Title: Cyfip, Cytoplasmic FMR1-interacting protein, Drosophila melanogaster

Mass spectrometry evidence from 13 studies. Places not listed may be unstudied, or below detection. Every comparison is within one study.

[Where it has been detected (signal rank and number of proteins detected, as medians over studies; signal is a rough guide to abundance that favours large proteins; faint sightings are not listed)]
S2R+ cells; rank 400 of 4200 (1 study)
S2 cells (Drosophila melanogaster with Cricket paralysis virus); rank 510 of 1400 (1 study)
head; rank 1300 of 4600 (4 studies, 600 to 1800)
S2 cells; rank 770 of 1400 (1 study)
larva; rank 1500 of 5000 (1 study)
prepupa; rank 1900 of 6900 (1 study)
midgut; rank 1400 of 2400 (1 study)
preblastoderm embryo extract; rank 1400 of 2500 (1 study)
testis; rank 2800 of 5700 (1 study)

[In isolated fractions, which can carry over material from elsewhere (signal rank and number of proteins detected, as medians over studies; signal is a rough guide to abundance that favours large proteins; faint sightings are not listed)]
S2 cells, lipid droplets; rank 780 of 4100 (1 study)

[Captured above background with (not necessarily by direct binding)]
UV crosslinked vs non-crosslinked — oligo-dT polyA+ RNA pull-downs from Drosophila S2 cells — 15x (n=3)
formaldehyde crosslinked vs non-crosslinked — oligo-dT polyA+ RNA pull-downs from Drosophila S2 cells — 27x (n=3)
MIM-Emerald pull-down vs yw control pull-down — anti-GFP pull-downs from salivary glands of third instar Drosophila melanogaster larvae — 12x (n=4)